## CHLRE_08g379200v5 – Uncharacterized protein, Chlamydomonas reinhardtii

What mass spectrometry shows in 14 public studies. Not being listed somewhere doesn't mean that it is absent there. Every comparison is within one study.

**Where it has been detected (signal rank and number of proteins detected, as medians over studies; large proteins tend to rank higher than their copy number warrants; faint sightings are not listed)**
- cultured cells  #930 of 2600 (11 studies, middle half 770 to 1200)

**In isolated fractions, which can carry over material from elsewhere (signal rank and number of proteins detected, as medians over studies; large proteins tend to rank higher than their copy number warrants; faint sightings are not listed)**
- thylakoids, BN-PAGE gel region  #120 of 820 (1 study)
- cultured cells, thylakoids  #450 of 2200 (1 study)
- cultured cells, thylakoid membranes  #360 of 1300 (1 study)